== Rattus norvegicus Cdh2 – Cadherin-2 [Q9Z1Y3] ==

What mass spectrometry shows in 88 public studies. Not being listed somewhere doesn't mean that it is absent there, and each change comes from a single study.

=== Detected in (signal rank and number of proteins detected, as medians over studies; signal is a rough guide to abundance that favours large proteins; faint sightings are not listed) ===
- atrial cardiomyocytes [no. 280 of 4400 (1 study)]
- primitive heart tube [no. 480 of 7100 (1 study)]
- heart ventricle [no. 290 of 2100 (1 study)]
- right atrium [no. 510 of 5700 (1 study)]
- left atrium [no. 510 of 5600 (1 study)]
- cerebrospinal fluid [no. 150 of 480 (1 study)]
- left ventricle [no. 540 of 5400 (1 study)]
- right ventricle [no. 410 of 3200 (2 studies, 350 to 480)]
- neurointermediate lobe of pituitary [no. 640 of 7000 (1 study)]
- cardiomyocyte-neuron co-culture [no. 380 of 2500 (1 study)]
- cardiomyocytes [no. 500 of 3500 (4 studies, 280 to 690)]
- heart left ventricle [no. 480 of 3300 (5 studies, 380 to 710)]
- urine [no. 400 of 1900 (1 study)]
- heart [no. 450 of 2100 (13 studies, middle half 350 to 490)]
- ependymal cells [no. 330 of 1100 (1 study)]
- cortical neurons [no. 660 of 3300 (2 studies, 640 to 690)]
- heart primordium [no. 1200 of 7200 (1 study)]
- retina [no. 380 of 690 (1 study)]
- medial amygdala [no. 1000 of 4500 (1 study)]
- spinal cord [no. 1200 of 5500 (4 studies, 170 to 2400)]
- cardiac fibroblasts [no. 900 of 2800 (1 study)]
- hippocampus [no. 1200 of 4400 (9 studies, middle half 1100 to 1300)]
- R28 cells [no. 1200 of 4200 (1 study)]
- lateral septum [no. 1100 of 3800 (1 study)]
- brain [no. 1100 of 3200 (7 studies, 320 to 1800)]
- liver [no. 1200 of 3400 (11 studies, middle half 1100 to 1600)]
- cerebellar white matter [no. 1400 of 4900 (1 study)]
- trigeminal ganglion [no. 1400 of 4800 (1 study)]
- neocortex [no. 1200 of 3300 (1 study)]
- cerebellum molecular layer [no. 1500 of 5100 (1 study)]
- kidney [no. 1500 of 5100 (5 studies, 1400 to 1800)]
- cerebral cortex [no. 1300 of 3900 (1 study)]
- nucleus accumbens [no. 1900 of 5900 (2 studies, 1300 to 2500)]
- frontal cortex [no. 1900 of 5800 (2 studies, 1500 to 2400)]
- medial prefrontal cortex [no. 1800 of 4500 (1 study)]
- glomerulus [no. 2100 of 6200 (1 study)]
- kidney tubules [no. 2200 of 5900 (1 study)]
- testis [no. 2000 of 4200 (2 studies, 1900 to 2100)]
- INS-1 832/13 cells [no. 1900 of 3200 (1 study)]
- cultured neuronal cells [no. 2800 of 6300 (1 study)]
- INS-1E cells [no. 4000 of 10000 (1 study)]
- INS-1 cells [no. 2900 of 5000 (1 study)]
- bone marrow mesenchymal stromal cells [no. 3800 of 7300 (1 study)]
- lung [no. 4600 of 7600 (2 studies, 3500 to 5700)]

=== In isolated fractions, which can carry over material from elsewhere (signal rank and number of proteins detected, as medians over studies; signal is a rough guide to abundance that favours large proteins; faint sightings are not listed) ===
- PC12 cells, culture medium [no. 150 of 1200 (1 study)]
- cultured neuronal cells, culture medium [no. 240 of 2900 (1 study)]
- C6 cells, culture medium [no. 120 of 630 (1 study)]
- cortical neurons, cell surface [no. 160 of 830 (1 study)]
- hippocampus, synaptoneurosomes [no. 580 of 3800 (1 study)]
- cardiomyocytes, membranes and myofilaments [no. 390 of 1500 (1 study)]
- prefrontal cortex, synaptosomes [no. 430 of 1800 (1 study)]
- spermatids, manchette [no. 440 of 1700 (1 study)]
- hippocampus, synaptosomes [no. 600 of 2100 (1 study)]
- INS-1E cells, nucleus [no. 1300 of 9300 (1 study)]
- frontal cortex, synaptosomes [no. 1200 of 6700 (1 study)]

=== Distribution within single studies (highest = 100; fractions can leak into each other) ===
- heart 100, liver 29, brain 28, kidney 10, down to testis 5
- kidney 100, testis 56, lung 24
- fractions of INS-1E cells: nucleus 100, whole 14, membranes 10

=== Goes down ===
- angiotumoroid (tumor cells plus microvascular fragments) vs microvascular fragment spheroid [angiotumoroids of primary rat breast tumor cells co-cultured with adipose-derived microvascular fragments in low-attachment culture vs spheroids of rat adipose-derived microvascular fragments grown in low-attachment culture]: 2.8-fold (n=4)
- thapsigargin 200 nM (16 h) vs untreated [rat INS-1E insulinoma cells]: 1.6-fold (n=2)
- thapsigargin 200 nM (24 h) vs untreated [rat INS-1E insulinoma cells]: 1.6-fold (n=2)
- Tbx18 transduction vs GFP transduction [neonatal rat ventricular myocytes in culture]: 1.3-fold (n=5)

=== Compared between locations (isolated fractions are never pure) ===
- cardiac fibroblasts vs cardiomyocytes [Rattus norvegicus]: 1.6-fold lower (n=3)
- membrane fraction vs total lysate [Rattus norvegicus INS-1E cells]: 1.7-fold lower (n=3)
- nucleus vs total lysate [Rattus norvegicus INS-1E cells]: 6.9-fold higher (n=3)
- lung vs kidney [Rattus norvegicus]: 3.9-fold lower (n=4)
- skeletal muscle vs heart [Rattus norvegicus]: quantified only in heart (n=8, technical repeats)
- testis vs liver, both fresh frozen [Rattus norvegicus]: 2-fold lower (n=4)
- testis vs kidney [Rattus norvegicus]: 1.7-fold lower (n=4)